Protein abundance in adult mouse spinal cord neural stem cell cultures [1-256 of 7698]

Stem cells lining the central canal of the adult mouse spinal cord were grown as neurospheres with EGF and bFGF, or differentiated by withdrawing the growth factors and plating at high density. Some cultures came from mice carrying a Cre-deletable Yap1 allele and were infected with a Cre-expressing or control adenovirus. YAP1 is the transcriptional co-activator held in check by the Hippo kinase pathway. This page reflects all of these culture conditions together.

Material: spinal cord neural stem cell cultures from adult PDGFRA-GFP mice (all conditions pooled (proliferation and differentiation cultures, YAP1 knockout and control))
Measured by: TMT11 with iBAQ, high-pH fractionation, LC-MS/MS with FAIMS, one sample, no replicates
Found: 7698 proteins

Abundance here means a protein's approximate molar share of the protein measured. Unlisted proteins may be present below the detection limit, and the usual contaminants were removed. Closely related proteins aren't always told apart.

{"rank": 1, "gene name": "H1-4", "protein name": "Histone H1.4", "amount (ppm)": 29000}
{"rank": 2, "gene name": "Ppia", "protein name": "Peptidyl-prolyl cis-trans isomerase A", "amount (ppm)": 28000}
{"rank": 3, "gene name": "Hist1h2af/Hist1h2ap/Hist1h2ao/…", "protein name": "Histone H2A type 1-F", "amount (ppm)": 26000}
{"rank": 4, "gene name": "H2bc7/Hist1h2bp/H2bc3/…", "protein name": "Histone H2B type 1-F/J/L", "amount (ppm)": 21000}
{"rank": 5, "gene name": "H4c1", "protein name": "Histone H4", "amount (ppm)": 18000}
{"rank": 6, "gene name": "Actg1", "protein name": "Actin, cytoplasmic 2", "amount (ppm)": 16000}
{"rank": 7, "gene name": "Eef1a1", "protein name": "Elongation factor 1-alpha 1", "amount (ppm)": 16000}
{"rank": 8, "gene name": "Txn", "protein name": "Thioredoxin", "amount (ppm)": 15000}
{"rank": 9, "gene name": "Ckb", "protein name": "Creatine kinase B-type", "amount (ppm)": 13000}
{"rank": 10, "gene name": "Gapdh", "protein name": "Glyceraldehyde-3-phosphate dehydrogenase", "amount (ppm)": 12000}
{"rank": 11, "gene name": "Tuba1b", "protein name": "Tubulin alpha-1B chain", "amount (ppm)": 12000}
{"rank": 12, "gene name": "Vim", "protein name": "Vimentin", "amount (ppm)": 11000}
{"rank": 13, "gene name": "Rplp1", "protein name": "Large ribosomal subunit protein P1", "amount (ppm)": 10000}
{"rank": 14, "gene name": "Ywhae", "protein name": "14-3-3 protein epsilon", "amount (ppm)": 10000}
{"rank": 15, "gene name": "Slc25a5", "protein name": "ADP/ATP translocase 2", "amount (ppm)": 9800}
{"rank": 16, "gene name": "Prdx1", "protein name": "Peroxiredoxin-1", "amount (ppm)": 9100}
{"rank": 17, "gene name": "Hspe1", "protein name": "10 kDa heat shock protein, mitochondrial", "amount (ppm)": 8400}
{"rank": 18, "gene name": "Tubb5", "protein name": "Tubulin beta-5 chain", "amount (ppm)": 8000}
{"rank": 19, "gene name": "Cfl1", "protein name": "Cofilin-1", "amount (ppm)": 7300}
{"rank": 20, "gene name": "Gstm1", "protein name": "Glutathione S-transferase Mu 1", "amount (ppm)": 6700}
{"rank": 21, "gene name": "Prdx2", "protein name": "Peroxiredoxin-2", "amount (ppm)": 6500}
{"rank": 22, "gene name": "Hspa8", "protein name": "Heat shock cognate 71 kDa protein", "amount (ppm)": 6200}
{"rank": 23, "gene name": "Rps28", "protein name": "Small ribosomal subunit protein eS28", "amount (ppm)": 6100}
{"rank": 24, "gene name": "Rps13", "protein name": "Small ribosomal subunit protein uS15", "amount (ppm)": 5800}
{"rank": 25, "gene name": "H3c2", "protein name": "Histone H3.2", "amount (ppm)": 5600}
{"rank": 26, "gene name": "Fabp7", "protein name": "Fatty acid-binding protein, brain", "amount (ppm)": 5600}
{"rank": 27, "gene name": "Rps27a/Ubb/Ubc", "protein name": "Ubiquitin-ribosomal protein eS31 fusion protein", "amount (ppm)": 5500}
{"rank": 28, "gene name": "Rps25", "protein name": "Small ribosomal subunit protein eS25", "amount (ppm)": 5500}
{"rank": 29, "gene name": "Atp5f1a", "protein name": "ATP synthase F(1) complex subunit alpha, mitochondrial", "amount (ppm)": 5000}
{"rank": 30, "gene name": "Rpl34", "protein name": "Large ribosomal subunit protein eL34", "amount (ppm)": 4900}
{"rank": 31, "gene name": "Pkm", "protein name": "Pyruvate kinase PKM", "amount (ppm)": 4700}
{"rank": 32, "gene name": "Rpl26", "protein name": "Large ribosomal subunit protein uL24", "amount (ppm)": 4400}
{"rank": 33, "gene name": "Rps18", "protein name": "Small ribosomal subunit protein uS13", "amount (ppm)": 4400}
{"rank": 34, "gene name": "Eif5a", "protein name": "Eukaryotic translation initiation factor 5A-1", "amount (ppm)": 4200}
{"rank": 35, "gene name": "Mdh2", "protein name": "Malate dehydrogenase, mitochondrial", "amount (ppm)": 4200}
{"rank": 36, "gene name": "Rps4x", "protein name": "Small ribosomal subunit protein eS4", "amount (ppm)": 4200}
{"rank": 37, "gene name": "Rps14", "protein name": "Small ribosomal subunit protein uS11", "amount (ppm)": 4200}
{"rank": 38, "gene name": "Marcks", "protein name": "Myristoylated alanine-rich C-kinase substrate", "amount (ppm)": 4100}
{"rank": 39, "gene name": "Aldoc", "protein name": "Fructose-bisphosphate aldolase C", "amount (ppm)": 4100}
{"rank": 40, "gene name": "Lgals1", "protein name": "Galectin-1", "amount (ppm)": 4100}
{"rank": 41, "gene name": "Eno1", "protein name": "Alpha-enolase", "amount (ppm)": 4100}
{"rank": 42, "gene name": "Rps11", "protein name": "Small ribosomal subunit protein uS17", "amount (ppm)": 3900}
{"rank": 43, "gene name": "H1-2", "protein name": "Histone H1.2", "amount (ppm)": 3900}
{"rank": 44, "gene name": "Hsp90ab1", "protein name": "Heat shock protein HSP 90-beta", "amount (ppm)": 3900}
{"rank": 45, "gene name": "Rpl27a", "protein name": "Large ribosomal subunit protein uL15", "amount (ppm)": 3900}
{"rank": 46, "gene name": "Atp5f1b", "protein name": "ATP synthase F(1) complex catalytic subunit beta, mitochondrial", "amount (ppm)": 3800}
{"rank": 47, "gene name": "Gfap", "protein name": "Glial fibrillary acidic protein", "amount (ppm)": 3500}
{"rank": 48, "gene name": "Rps7", "protein name": "Small ribosomal subunit protein eS7", "amount (ppm)": 3500}
{"rank": 49, "gene name": "Rps9", "protein name": "Small ribosomal subunit protein uS4", "amount (ppm)": 3500}
{"rank": 50, "gene name": "Rpl13", "protein name": "Large ribosomal subunit protein eL13", "amount (ppm)": 3300}
{"rank": 51, "gene name": "Prdx6", "protein name": "Peroxiredoxin-6", "amount (ppm)": 3300}
{"rank": 52, "gene name": "Calm3/Calm2/Calm1", "protein name": "Calmodulin-3", "amount (ppm)": 3200}
{"rank": 53, "gene name": "Rps19", "protein name": "Small ribosomal subunit protein eS19", "amount (ppm)": 3200}
{"rank": 54, "gene name": "Rpl35", "protein name": "Large ribosomal subunit protein uL29", "amount (ppm)": 3100}
{"rank": 55, "gene name": "Rps16", "protein name": "Small ribosomal subunit protein uS9", "amount (ppm)": 3100}
{"rank": 56, "gene name": "Nme2", "protein name": "Nucleoside diphosphate kinase B", "amount (ppm)": 3000}
{"rank": 57, "gene name": "Hspd1", "protein name": "60 kDa heat shock protein, mitochondrial", "amount (ppm)": 2900}
{"rank": 58, "gene name": "Rps3", "protein name": "Small ribosomal subunit protein uS3", "amount (ppm)": 2900}
{"rank": 59, "gene name": "Slc25a4", "protein name": "ADP/ATP translocase 1", "amount (ppm)": 2800}
{"rank": 60, "gene name": "Atp5mf", "protein name": "ATP synthase F(0) complex subunit f, mitochondrial", "amount (ppm)": 2800}
{"rank": 61, "gene name": "Mt1", "protein name": "Metallothionein-1", "amount (ppm)": 2800}
{"rank": 62, "gene name": "Tkt", "protein name": "Transketolase", "amount (ppm)": 2800}
{"rank": 63, "gene name": "Mif", "protein name": "Macrophage migration inhibitory factor", "amount (ppm)": 2800}
{"rank": 64, "gene name": "Phgdh", "protein name": "D-3-phosphoglycerate dehydrogenase", "amount (ppm)": 2700}
{"rank": 65, "gene name": "Rpl24", "protein name": "Large ribosomal subunit protein eL24", "amount (ppm)": 2700}
{"rank": 66, "gene name": "Msn", "protein name": "Moesin", "amount (ppm)": 2600}
{"rank": 67, "gene name": "Anp32e", "protein name": "Acidic leucine-rich nuclear phosphoprotein 32 family member E", "amount (ppm)": 2600}
{"rank": 68, "gene name": "Mdh1", "protein name": "Malate dehydrogenase, cytoplasmic", "amount (ppm)": 2600}
{"rank": 69, "gene name": "Mt3", "protein name": "Metallothionein-3", "amount (ppm)": 2500}
{"rank": 70, "gene name": "Ppib", "protein name": "Peptidyl-prolyl cis-trans isomerase B", "amount (ppm)": 2500}
{"rank": 71, "gene name": "Tpi1", "protein name": "Triosephosphate isomerase", "amount (ppm)": 2500}
{"rank": 72, "gene name": "Rps15a", "protein name": "Small ribosomal subunit protein uS8", "amount (ppm)": 2400}
{"rank": 73, "gene name": "Vdac1", "protein name": "Non-selective voltage-gated ion channel VDAC1", "amount (ppm)": 2400}
{"rank": 74, "gene name": "Ldha", "protein name": "L-lactate dehydrogenase A chain", "amount (ppm)": 2400}
{"rank": 75, "gene name": "Pfn1", "protein name": "Profilin-1", "amount (ppm)": 2400}
{"rank": 76, "gene name": "Rpl14", "protein name": "Large ribosomal subunit protein eL14", "amount (ppm)": 2400}
{"rank": 77, "gene name": "Eif4a1", "protein name": "Eukaryotic initiation factor 4A-I", "amount (ppm)": 2300}
{"rank": 78, "gene name": "Fau", "protein name": "Ubiquitin-like FUBI-ribosomal protein eS30 fusion protein", "amount (ppm)": 2300}
{"rank": 79, "gene name": "Rpl7", "protein name": "Large ribosomal subunit protein uL30", "amount (ppm)": 2300}
{"rank": 80, "gene name": "Rpl28", "protein name": "Large ribosomal subunit protein eL28", "amount (ppm)": 2300}
{"rank": 81, "gene name": "Hsp90b1", "protein name": "Endoplasmin", "amount (ppm)": 2300}
{"rank": 82, "gene name": "Sumo2", "protein name": "Small ubiquitin-related modifier 2", "amount (ppm)": 2300}
{"rank": 83, "gene name": "Rpl6", "protein name": "Large ribosomal subunit protein eL6", "amount (ppm)": 2300}
{"rank": 84, "gene name": "Ncl", "protein name": "Nucleolin", "amount (ppm)": 2300}
{"rank": 85, "gene name": "Hnrnpa2b1", "protein name": "Heterogeneous nuclear ribonucleoproteins A2/B1", "amount (ppm)": 2300}
{"rank": 86, "gene name": "Rpsa", "protein name": "Small ribosomal subunit protein uS2", "amount (ppm)": 2300}
{"rank": 87, "gene name": "Actc1/Actg2/Acta1/…", "protein name": "Actin, alpha cardiac muscle 1", "amount (ppm)": 2200}
{"rank": 88, "gene name": "Rpl10a", "protein name": "Large ribosomal subunit protein uL1", "amount (ppm)": 2200}
{"rank": 89, "gene name": "Aldoa", "protein name": "Fructose-bisphosphate aldolase A", "amount (ppm)": 2200}
{"rank": 90, "gene name": "Cs", "protein name": "Citrate synthase, mitochondrial", "amount (ppm)": 2200}
{"rank": 91, "gene name": "Rack1", "protein name": "Small ribosomal subunit protein RACK1", "amount (ppm)": 2100}
{"rank": 92, "gene name": "Atp5f1e", "protein name": "ATP synthase F(1) complex subunit epsilon, mitochondrial", "amount (ppm)": 2100}
{"rank": 93, "gene name": "Eef2", "protein name": "Elongation factor 2", "amount (ppm)": 2000}
{"rank": 94, "gene name": "Rps21", "protein name": "Small ribosomal subunit protein eS21", "amount (ppm)": 2000}
{"rank": 95, "gene name": "Rps3a", "protein name": "Small ribosomal subunit protein eS1", "amount (ppm)": 2000}
{"rank": 96, "gene name": "Dbi", "protein name": "Acyl-CoA-binding protein", "amount (ppm)": 2000}
{"rank": 97, "gene name": "Ran", "protein name": "GTP-binding nuclear protein Ran", "amount (ppm)": 1900}
{"rank": 98, "gene name": "Rpl15", "protein name": "Large ribosomal subunit protein eL15", "amount (ppm)": 1900}
{"rank": 99, "gene name": "Rps24", "protein name": "Small ribosomal subunit protein eS24", "amount (ppm)": 1900}
{"rank": 100, "gene name": "Arf1", "protein name": "ADP-ribosylation factor 1", "amount (ppm)": 1900}
{"rank": 101, "gene name": "Rab1a", "protein name": "Ras-related protein Rab-1A", "amount (ppm)": 1900}
{"rank": 102, "gene name": "Calr", "protein name": "Calreticulin", "amount (ppm)": 1800}
{"rank": 103, "gene name": "Npm1", "protein name": "Nucleophosmin", "amount (ppm)": 1800}
{"rank": 104, "gene name": "Myl12b", "protein name": "Myosin regulatory light chain 12B", "amount (ppm)": 1700}
{"rank": 105, "gene name": "Ptms", "protein name": "Parathymosin", "amount (ppm)": 1700}
{"rank": 106, "gene name": "Srsf3", "protein name": "Serine/arginine-rich splicing factor 3", "amount (ppm)": 1700}
{"rank": 107, "gene name": "Rpl7a", "protein name": "Large ribosomal subunit protein eL8", "amount (ppm)": 1700}
{"rank": 108, "gene name": "Rpl11", "protein name": "Large ribosomal subunit protein uL5", "amount (ppm)": 1700}
{"rank": 109, "gene name": "Ddx5", "protein name": "Probable ATP-dependent RNA helicase DDX5", "amount (ppm)": 1600}
{"rank": 110, "gene name": "Sod1", "protein name": "Superoxide dismutase [Cu-Zn]", "amount (ppm)": 1600}
{"rank": 111, "gene name": "Atp5mj", "protein name": "ATP synthase F(0) complex subunit j, mitochondrial", "amount (ppm)": 1600}
{"rank": 112, "gene name": "Tmsb4x", "protein name": "Thymosin beta-4", "amount (ppm)": 1600}
{"rank": 113, "gene name": "Hnrnpk", "protein name": "Heterogeneous nuclear ribonucleoprotein K", "amount (ppm)": 1600}
{"rank": 114, "gene name": "Pebp1", "protein name": "Phosphatidylethanolamine-binding protein 1", "amount (ppm)": 1500}
{"rank": 115, "gene name": "Stmn1", "protein name": "Stathmin", "amount (ppm)": 1500}
{"rank": 116, "gene name": "Atp5f1c", "protein name": "ATP synthase F(1) complex subunit gamma, mitochondrial", "amount (ppm)": 1500}
{"rank": 117, "gene name": "Rpl23", "protein name": "Large ribosomal subunit protein uL14", "amount (ppm)": 1500}
{"rank": 118, "gene name": "Hint1", "protein name": "Adenosine 5'-monophosphoramidase HINT1", "amount (ppm)": 1500}
{"rank": 119, "gene name": "Rps8", "protein name": "Small ribosomal subunit protein eS8", "amount (ppm)": 1500}
{"rank": 120, "gene name": "Rpl3", "protein name": "Large ribosomal subunit protein uL3", "amount (ppm)": 1500}
{"rank": 121, "gene name": "Eef1g", "protein name": "Elongation factor 1-gamma", "amount (ppm)": 1500}
{"rank": 122, "gene name": "Rpl12", "protein name": "Large ribosomal subunit protein uL11", "amount (ppm)": 1400}
{"rank": 123, "gene name": "Hnrnpu", "protein name": "Heterogeneous nuclear ribonucleoprotein U", "amount (ppm)": 1400}
{"rank": 124, "gene name": "Rps5", "protein name": "Small ribosomal subunit protein uS7", "amount (ppm)": 1400}
{"rank": 125, "gene name": "Rpl18a", "protein name": "Large ribosomal subunit protein eL20", "amount (ppm)": 1400}
{"rank": 126, "gene name": "Hmgcs1", "protein name": "Hydroxymethylglutaryl-CoA synthase, cytoplasmic", "amount (ppm)": 1400}
{"rank": 127, "gene name": "Prdx4", "protein name": "Peroxiredoxin-4", "amount (ppm)": 1400}
{"rank": 128, "gene name": "Hnrnpa0", "protein name": "Heterogeneous nuclear ribonucleoprotein A0", "amount (ppm)": 1400}
{"rank": 129, "gene name": "Marcksl1", "protein name": "MARCKS-related protein", "amount (ppm)": 1400}
{"rank": 130, "gene name": "Rac1/Rac3/Rac2", "protein name": "Ras-related C3 botulinum toxin substrate 1", "amount (ppm)": 1400}
{"rank": 131, "gene name": "Eef1b", "protein name": "Elongation factor 1-beta", "amount (ppm)": 1400}
{"rank": 132, "gene name": "Fkbp1a", "protein name": "Peptidyl-prolyl cis-trans isomerase FKBP1A", "amount (ppm)": 1400}
{"rank": 133, "gene name": "Slc25a3", "protein name": "Solute carrier family 25 member 3", "amount (ppm)": 1300}
{"rank": 134, "gene name": "H1-1", "protein name": "Histone H1.1", "amount (ppm)": 1300}
{"rank": 135, "gene name": "Pgk1", "protein name": "Phosphoglycerate kinase 1", "amount (ppm)": 1300}
{"rank": 136, "gene name": "Idh1", "protein name": "Isocitrate dehydrogenase [NADP] cytoplasmic", "amount (ppm)": 1300}
{"rank": 137, "gene name": "Serpinh1", "protein name": "Serpin H1", "amount (ppm)": 1300}
{"rank": 138, "gene name": "Rpl27", "protein name": "Large ribosomal subunit protein eL27", "amount (ppm)": 1300}
{"rank": 139, "gene name": "Hist2h2aa1/H2ac20", "protein name": "Histone H2A type 2-A", "amount (ppm)": 1300}
{"rank": 140, "gene name": "Glo1", "protein name": "Lactoylglutathione lyase", "amount (ppm)": 1200}
{"rank": 141, "gene name": "Rpl8", "protein name": "Large ribosomal subunit protein uL2", "amount (ppm)": 1200}
{"rank": 142, "gene name": "Rpl38", "protein name": "Large ribosomal subunit protein eL38", "amount (ppm)": 1200}
{"rank": 143, "gene name": "P4hb", "protein name": "Protein disulfide-isomerase", "amount (ppm)": 1200}
{"rank": 144, "gene name": "Snrpd3", "protein name": "Small nuclear ribonucleoprotein Sm D3", "amount (ppm)": 1200}
{"rank": 145, "gene name": "Mtco2", "protein name": "Cytochrome c oxidase subunit 2", "amount (ppm)": 1200}
{"rank": 146, "gene name": "Park7", "protein name": "Parkinson disease protein 7 homolog", "amount (ppm)": 1200}
{"rank": 147, "gene name": "Rps6", "protein name": "Small ribosomal subunit protein eS6", "amount (ppm)": 1200}
{"rank": 148, "gene name": "Glud1", "protein name": "Glutamate dehydrogenase 1, mitochondrial", "amount (ppm)": 1200}
{"rank": 149, "gene name": "Fus", "protein name": "RNA-binding protein FUS", "amount (ppm)": 1200}
{"rank": 150, "gene name": "Rpl5", "protein name": "Large ribosomal subunit protein uL18", "amount (ppm)": 1200}
{"rank": 151, "gene name": "Anp32a", "protein name": "Acidic leucine-rich nuclear phosphoprotein 32 family member A", "amount (ppm)": 1200}
{"rank": 152, "gene name": "Erh", "protein name": "Enhancer of rudimentary homolog", "amount (ppm)": 1200}
{"rank": 153, "gene name": "Rpl4", "protein name": "Large ribosomal subunit protein uL4", "amount (ppm)": 1200}
{"rank": 154, "gene name": "Pcbp1", "protein name": "Poly(rC)-binding protein 1", "amount (ppm)": 1200}
{"rank": 155, "gene name": "Rpl30", "protein name": "Large ribosomal subunit protein eL30", "amount (ppm)": 1200}
{"rank": 156, "gene name": "H2az2/H2az1", "protein name": "Histone H2A.V", "amount (ppm)": 1200}
{"rank": 157, "gene name": "Rab6a", "protein name": "Ras-related protein Rab-6A", "amount (ppm)": 1100}
{"rank": 158, "gene name": "Psat1", "protein name": "Phosphoserine aminotransferase", "amount (ppm)": 1100}
{"rank": 159, "gene name": "Rpl18", "protein name": "Large ribosomal subunit protein eL18", "amount (ppm)": 1100}
{"rank": 160, "gene name": "Ptges3", "protein name": "Prostaglandin E synthase 3", "amount (ppm)": 1100}
{"rank": 161, "gene name": "Got2", "protein name": "Aspartate aminotransferase, mitochondrial", "amount (ppm)": 1100}
{"rank": 162, "gene name": "Ddx39b", "protein name": "Spliceosome RNA helicase Ddx39b", "amount (ppm)": 1100}
{"rank": 163, "gene name": "Eif1", "protein name": "Eukaryotic translation initiation factor 1", "amount (ppm)": 1100}
{"rank": 164, "gene name": "H1-5", "protein name": "Histone H1.5", "amount (ppm)": 1100}
{"rank": 165, "gene name": "Rab11b", "protein name": "Ras-related protein Rab-11B", "amount (ppm)": 1100}
{"rank": 166, "gene name": "Tuba1a/Tuba3a", "protein name": "Tubulin alpha-1A chain", "amount (ppm)": 1100}
{"rank": 167, "gene name": "Tpt1", "protein name": "Translationally-controlled tumor protein", "amount (ppm)": 1000}
{"rank": 168, "gene name": "Cox6c", "protein name": "Cytochrome c oxidase subunit 6C", "amount (ppm)": 1000}
{"rank": 169, "gene name": "Rpl31", "protein name": "Large ribosomal subunit protein eL31", "amount (ppm)": 1000}
{"rank": 170, "gene name": "Rps2", "protein name": "Small ribosomal subunit protein uS5", "amount (ppm)": 1000}
{"rank": 171, "gene name": "Vdac2", "protein name": "Non-selective voltage-gated ion channel VDAC2", "amount (ppm)": 1000}
{"rank": 172, "gene name": "Pabpc1", "protein name": "Polyadenylate-binding protein 1", "amount (ppm)": 1000}
{"rank": 173, "gene name": "Ube2n", "protein name": "Ubiquitin-conjugating enzyme E2 N", "amount (ppm)": 1000}
{"rank": 174, "gene name": "Gstp1/Gstp2", "protein name": "Glutathione S-transferase P 1", "amount (ppm)": 1000}
{"rank": 175, "gene name": "Fkbp3", "protein name": "Peptidyl-prolyl cis-trans isomerase FKBP3", "amount (ppm)": 990}
{"rank": 176, "gene name": "Snrpd2", "protein name": "Small nuclear ribonucleoprotein Sm D2", "amount (ppm)": 990}
{"rank": 177, "gene name": "Rpl36", "protein name": "Large ribosomal subunit protein eL36", "amount (ppm)": 990}
{"rank": 178, "gene name": "Hspa5", "protein name": "Endoplasmic reticulum chaperone BiP", "amount (ppm)": 990}
{"rank": 179, "gene name": "Rpl36a", "protein name": "Large ribosomal subunit protein eL42", "amount (ppm)": 980}
{"rank": 180, "gene name": "Tpm3-rs7", "protein name": "Tropomyosin 3, related sequence 7", "amount (ppm)": 970}
{"rank": 181, "gene name": "Rab10", "protein name": "Ras-related protein Rab-10", "amount (ppm)": 970}
{"rank": 182, "gene name": "Rpl17", "protein name": "Large ribosomal subunit protein uL22", "amount (ppm)": 960}
{"rank": 183, "gene name": "Crip2", "protein name": "Cysteine-rich protein 2", "amount (ppm)": 960}
{"rank": 184, "gene name": "Clta", "protein name": "Clathrin light chain A", "amount (ppm)": 960}
{"rank": 185, "gene name": "Srsf2", "protein name": "Serine/arginine-rich splicing factor 2", "amount (ppm)": 940}
{"rank": 186, "gene name": "Anxa6", "protein name": "Annexin A6", "amount (ppm)": 940}
{"rank": 187, "gene name": "Rps27", "protein name": "Small ribosomal subunit protein eS27", "amount (ppm)": 940}
{"rank": 188, "gene name": "Rpl32", "protein name": "Large ribosomal subunit protein eL32", "amount (ppm)": 940}
{"rank": 189, "gene name": "Cacybp", "protein name": "Calcyclin-binding protein", "amount (ppm)": 930}
{"rank": 190, "gene name": "Gpi", "protein name": "Glucose-6-phosphate isomerase", "amount (ppm)": 930}
{"rank": 191, "gene name": "Rab7a", "protein name": "Ras-related protein Rab-7a", "amount (ppm)": 930}
{"rank": 192, "gene name": "H1-0", "protein name": "Histone H1.0", "amount (ppm)": 930}
{"rank": 193, "gene name": "Abhd16a", "protein name": "Phosphatidylserine lipase ABHD16A", "amount (ppm)": 920}
{"rank": 194, "gene name": "Oxnad1", "protein name": "Oxidoreductase NAD-binding domain-containing protein 1", "amount (ppm)": 920}
{"rank": 195, "gene name": "Phb2", "protein name": "Prohibitin-2", "amount (ppm)": 920}
{"rank": 196, "gene name": "Rplp0", "protein name": "Large ribosomal subunit protein uL10", "amount (ppm)": 890}
{"rank": 197, "gene name": "Pcna", "protein name": "Proliferating cell nuclear antigen", "amount (ppm)": 890}
{"rank": 198, "gene name": "Rpl35a", "protein name": "Large ribosomal subunit protein eL33", "amount (ppm)": 880}
{"rank": 199, "gene name": "Set", "protein name": "Protein SET", "amount (ppm)": 870}
{"rank": 200, "gene name": "Uqcrc2", "protein name": "Cytochrome b-c1 complex subunit 2, mitochondrial", "amount (ppm)": 870}
{"rank": 201, "gene name": "Ywhaz", "protein name": "14-3-3 protein zeta/delta", "amount (ppm)": 870}
{"rank": 202, "gene name": "Arpc4", "protein name": "Actin-related protein 2/3 complex subunit 4", "amount (ppm)": 860}
{"rank": 203, "gene name": "Rap1a", "protein name": "Ras-related protein Rap-1A", "amount (ppm)": 860}
{"rank": 204, "gene name": "Uqcr10", "protein name": "Cytochrome b-c1 complex subunit 9", "amount (ppm)": 840}
{"rank": 205, "gene name": "Dpysl2", "protein name": "Dihydropyrimidinase-related protein 2", "amount (ppm)": 840}
{"rank": 206, "gene name": "Uqcrb", "protein name": "Cytochrome b-c1 complex subunit 7", "amount (ppm)": 840}
{"rank": 207, "gene name": "Stip1", "protein name": "Stress-induced-phosphoprotein 1", "amount (ppm)": 830}
{"rank": 208, "gene name": "Psma4", "protein name": "Proteasome subunit alpha type-4", "amount (ppm)": 830}
{"rank": 209, "gene name": "Mrrf", "protein name": "Ribosome-recycling factor, mitochondrial", "amount (ppm)": 830}
{"rank": 210, "gene name": "Paics", "protein name": "Bifunctional phosphoribosylaminoimidazole carboxylase/phosphoribosylaminoimidazole succinocarboxamide synthetase", "amount (ppm)": 830}
{"rank": 211, "gene name": "Hspa9", "protein name": "Stress-70 protein, mitochondrial", "amount (ppm)": 820}
{"rank": 212, "gene name": "Cdo1", "protein name": "Cysteine dioxygenase type 1", "amount (ppm)": 820}
{"rank": 213, "gene name": "Cycs", "protein name": "Cytochrome c, somatic", "amount (ppm)": 820}
{"rank": 214, "gene name": "Ranbp1", "protein name": "Ran-specific GTPase-activating protein", "amount (ppm)": 820}
{"rank": 215, "gene name": "Ephx1", "protein name": "Epoxide hydrolase 1", "amount (ppm)": 810}
{"rank": 216, "gene name": "Cct8", "protein name": "T-complex protein 1 subunit theta", "amount (ppm)": 810}
{"rank": 217, "gene name": "Atp5pd", "protein name": "ATP synthase peripheral stalk subunit d, mitochondrial", "amount (ppm)": 810}
{"rank": 218, "gene name": "Snrpe", "protein name": "Small nuclear ribonucleoprotein E", "amount (ppm)": 800}
{"rank": 219, "gene name": "Rpl13a", "protein name": "Large ribosomal subunit protein uL13", "amount (ppm)": 800}
{"rank": 220, "gene name": "Vdac3", "protein name": "Non-selective voltage-gated ion channel VDAC3", "amount (ppm)": 790}
{"rank": 221, "gene name": "Prdx5", "protein name": "Peroxiredoxin-5, mitochondrial", "amount (ppm)": 790}
{"rank": 222, "gene name": "Vcp", "protein name": "Transitional endoplasmic reticulum ATPase", "amount (ppm)": 780}
{"rank": 223, "gene name": "Rps12", "protein name": "Small ribosomal subunit protein eS12", "amount (ppm)": 780}
{"rank": 224, "gene name": "Nap1l5", "protein name": "Nucleosome assembly protein 1-like 5", "amount (ppm)": 770}
{"rank": 225, "gene name": "Atp5pb", "protein name": "ATP synthase peripheral stalk subunit b, mitochondrial", "amount (ppm)": 770}
{"rank": 226, "gene name": "Cndp2", "protein name": "Cytosolic non-specific dipeptidase", "amount (ppm)": 770}
{"rank": 227, "gene name": "Idi1", "protein name": "Isopentenyl-diphosphate Delta-isomerase 1", "amount (ppm)": 770}
{"rank": 228, "gene name": "Snrpb/Snrpn", "protein name": "Small nuclear ribonucleoprotein-associated protein B", "amount (ppm)": 750}
{"rank": 229, "gene name": "Btf3", "protein name": "Transcription factor BTF3", "amount (ppm)": 750}
{"rank": 230, "gene name": "Cct4", "protein name": "T-complex protein 1 subunit delta", "amount (ppm)": 750}
{"rank": 231, "gene name": "Arf4", "protein name": "ADP-ribosylation factor 4", "amount (ppm)": 730}
{"rank": 232, "gene name": "Cct6a", "protein name": "T-complex protein 1 subunit zeta", "amount (ppm)": 730}
{"rank": 233, "gene name": "Rplp2", "protein name": "Large ribosomal subunit protein P2", "amount (ppm)": 730}
{"rank": 234, "gene name": "Rps23", "protein name": "Small ribosomal subunit protein uS12", "amount (ppm)": 730}
{"rank": 235, "gene name": "Cct7", "protein name": "T-complex protein 1 subunit eta", "amount (ppm)": 730}
{"rank": 236, "gene name": "Snrpa", "protein name": "U1 small nuclear ribonucleoprotein A", "amount (ppm)": 720}
{"rank": 237, "gene name": "Hnrnpd", "protein name": "Heterogeneous nuclear ribonucleoprotein D0", "amount (ppm)": 720}
{"rank": 238, "gene name": "Nono", "protein name": "Non-POU domain-containing octamer-binding protein", "amount (ppm)": 720}
{"rank": 239, "gene name": "Gstm5", "protein name": "Glutathione S-transferase Mu 5", "amount (ppm)": 710}
{"rank": 240, "gene name": "Srsf1", "protein name": "Serine/arginine-rich splicing factor 1", "amount (ppm)": 710}
{"rank": 241, "gene name": "Srsf6", "protein name": "Serine/arginine-rich splicing factor 6", "amount (ppm)": 710}
{"rank": 242, "gene name": "Etfb", "protein name": "Electron transfer flavoprotein subunit beta", "amount (ppm)": 710}
{"rank": 243, "gene name": "Lamp2", "protein name": "Lysosome-associated membrane glycoprotein 2", "amount (ppm)": 710}
{"rank": 244, "gene name": "Serpine2", "protein name": "Glia-derived nexin", "amount (ppm)": 700}
{"rank": 245, "gene name": "Ldhb", "protein name": "L-lactate dehydrogenase B chain", "amount (ppm)": 700}
{"rank": 246, "gene name": "Shmt2", "protein name": "Serine hydroxymethyltransferase, mitochondrial", "amount (ppm)": 700}
{"rank": 247, "gene name": "Atp5f1d", "protein name": "ATP synthase F(1) complex subunit delta, mitochondrial", "amount (ppm)": 700}
{"rank": 248, "gene name": "Taldo1", "protein name": "Transaldolase", "amount (ppm)": 700}
{"rank": 249, "gene name": "Rpl10/Rpl10l", "protein name": "Large ribosomal subunit protein uL16", "amount (ppm)": 700}
{"rank": 250, "gene name": "Rbbp7", "protein name": "Histone-binding protein RBBP7", "amount (ppm)": 690}
{"rank": 251, "gene name": "Hnrnpab", "protein name": "Heterogeneous nuclear ribonucleoprotein A/B", "amount (ppm)": 690}
{"rank": 252, "gene name": "Aco2", "protein name": "Aconitate hydratase, mitochondrial", "amount (ppm)": 690}
{"rank": 253, "gene name": "Arpc3", "protein name": "Actin-related protein 2/3 complex subunit 3", "amount (ppm)": 680}
{"rank": 254, "gene name": "Rhoa", "protein name": "Transforming protein RhoA", "amount (ppm)": 670}
{"rank": 255, "gene name": "Ralb", "protein name": "Ras-related protein Ral-B", "amount (ppm)": 670}
{"rank": 256, "gene name": "Cct3", "protein name": "T-complex protein 1 subunit gamma", "amount (ppm)": 670}

Besides histones, ribosomal proteins, glycolytic enzymes and chaperones, the most abundant proteins include neural stem and astroglial markers: brain fatty acid-binding protein (Fabp7), vimentin, GFAP, aldolase C and brain creatine kinase. Because proliferating and differentiating cultures are pooled, marker levels are averaged across states in which astrocytic and oligodendroglial precursor cells differ in proportion.